GABBR1 (Gamma-aminobutyric acid type B receptor subunit 1), Homo sapiens

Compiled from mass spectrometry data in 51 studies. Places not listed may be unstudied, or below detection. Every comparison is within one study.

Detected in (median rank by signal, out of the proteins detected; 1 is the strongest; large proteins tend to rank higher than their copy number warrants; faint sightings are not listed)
  prefrontal cortex [#710 of 5000 (2 studies, 700 to 720)]
  entorhinal cortex [#920 of 4800 (1 study)]
  perirhinal cortex [#1100 of 4900 (1 study)]
  temporal cortex [#1100 of 4800 (2 studies, 970 to 1200)]
  Purkinje cells [#950 of 3400 (1 study)]
  premotor cortex [#1200 of 3700 (1 study)]
  hippocampal graft (Homo sapiens with Mus musculus) [#1800 of 7600 (1 study)]
  white matter [#1700 of 6900 (1 study)]
  cerebral cortex [#1500 of 5500 (5 studies, 920 to 1700)]
  CA1 region of hippocampus [#1600 of 5300 (1 study)]
  iPSC-derived neurons [#2100 of 6800 (4 studies, 1300 to 2700)]
  hippocampus [#1700 of 4100 (4 studies, 1300 to 2000)]
  frontal cortex [#1700 of 3900 (4 studies, 1000 to 3100)]
  temporal lobe [#1700 of 3800 (1 study)]
  dentate gyrus [#2000 of 4900 (1 study)]
  motor cortex [#1600 of 3000 (1 study)]
  iPSC-derived cortical neurons [#2000 of 4600 (1 study)]
  occipital cortex [#1900 of 3800 (1 study)]
  cerebellum [#1800 of 3500 (4 studies, 1300 to 1900)]
  middle temporal gyrus [#1800 of 3200 (1 study)]
  iPSC-derived neural cells [#3000 of 8300 (1 study)]
  medulloblastoma [#3100 of 8200 (1 study)]
  medulloblastoma tumor [#3100 of 8300 (1 study)]
  sensorimotor cortex [#2000 of 3200 (1 study)]
  brain [#2500 of 4900 (4 studies, 1700 to 4000)]
  substantia nigra [#2600 of 5000 (2 studies, 2300 to 2800)]
  cortical organoids [#2700 of 5500 (2 studies)]
  parietal cortex [#2500 of 3700 (1 study)]
  induced neurons [#3800 of 7600 (3 studies, 3200 to 4700)]
  iPSC-derived neuronal cells [#4100 of 7600 (1 study)]
  iPSC-derived dopaminergic neurons [#4800 of 8800 (1 study)]
  cerebral organoids [#5100 of 7800 (1 study)]

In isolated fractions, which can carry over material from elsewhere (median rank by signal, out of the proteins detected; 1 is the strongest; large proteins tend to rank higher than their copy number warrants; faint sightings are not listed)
  brain, extracellular vesicles [#390 of 2400 (2 studies, 380 to 400)]
  angular gyrus, sarkosyl-insoluble fraction [#710 of 7500 (1 study)]
  cerebral cortex, synaptoneurosomes [#1100 of 5400 (1 study)]
  angular gyrus, Sarkosyl-soluble fraction [#1100 of 4000 (1 study)]

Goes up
  10-week cortical organoids differentiated from human induced pluripotent stem cells vs human induced pluripotent stem cells (UCLiOO017-A-1 line) | cortical organoids (IDMA medium) vs undifferentiated iPSCs | quantified only in IDMA organoid (n=3)
  10-week cortical organoids differentiated from human induced pluripotent stem cells vs human induced pluripotent stem cells (UCLiOO017-A-1 line) | cortical organoids (BrainPhys medium) vs undifferentiated iPSCs | quantified only in BrainPhys organoid (n=3)
  human hiPSC-derived Ngn2-induced neurons vs human hiPSCs | Ngn2-induced neurons (18 days) vs hiPSCs | 20-fold (n=2)
  H9 human embryonic stem cells differentiating into induced neurons by NGN2 induction | day 2 vs day 0 of neuronal differentiation | 1.5-fold (n=2)
  H9 human embryonic stem cells differentiating into induced neurons by NGN2 induction | day 6 vs day 0 of neuronal differentiation | 2.5-fold (n=2)
  H9 human embryonic stem cells differentiating into induced neurons by NGN2 induction | day 8 vs day 0 of neuronal differentiation | 6.8-fold (n=2)
  H9 human embryonic stem cells differentiating into induced neurons by NGN2 induction | day 10 vs day 0 of neuronal differentiation | 11-fold (n=2)
  H9 human embryonic stem cells differentiating into induced neurons by NGN2 induction | day 12 vs day 0 of neuronal differentiation | 13-fold (n=2)
  human iPSC-derived cells carrying doxycycline-inducible NGN2, cultured feeder-free | day 7 of neuronal induction vs undifferentiated iPSCs | quantified only in Day 7 neurons (n=3)
  human iPSC-derived cells carrying doxycycline-inducible NGN2, cultured feeder-free | day 14 of neuronal induction vs undifferentiated iPSCs | quantified only in Day 14 neurons (n=3)
  human KOLF2.1J iPSCs differentiated into neurons in culture | day 7 of neuronal differentiation vs undifferentiated iPSCs | 39-fold (n=5)
  human KOLF2.1J iPSCs differentiated into neurons in culture | day 10 of neuronal differentiation vs undifferentiated iPSCs | 34-fold (n=5)
  human KOLF2.1J iPSCs differentiated into neurons in culture | day 14 of neuronal differentiation vs undifferentiated iPSCs | 32-fold (n=5)
  human KOLF2.1J iPSCs differentiated into neurons in culture | day 21 of neuronal differentiation vs undifferentiated iPSCs | 40-fold (n=5)
  human KOLF2.1J iPSCs differentiated into neurons in culture | day 28 of neuronal differentiation vs undifferentiated iPSCs | 28-fold (n=5)
  human LUHMES cells differentiated towards neurons in culture | day 15 of differentiation vs day 0, wild type | quantified only in WT day 15 (n=3)
  human pluripotent stem cells differentiating into cerebral organoids | 8 days vs 0 min of differentiation | 2.9-fold (n=4)

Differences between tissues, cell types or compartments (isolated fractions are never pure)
  extracellular vesicles isolated by density gradient from postmortem brain tissue of individuals with Alzheimer's disease | density fraction 4 (endo-lysosomal-enriched EVs) vs fraction 1 (plasma membrane-enriched EVs) | 1.6-fold lower (n=8)
  cortical brain tissue of healthy adult humans | isolated cerebral vessels vs bulk cortical tissue | 4.6-fold lower (n=4)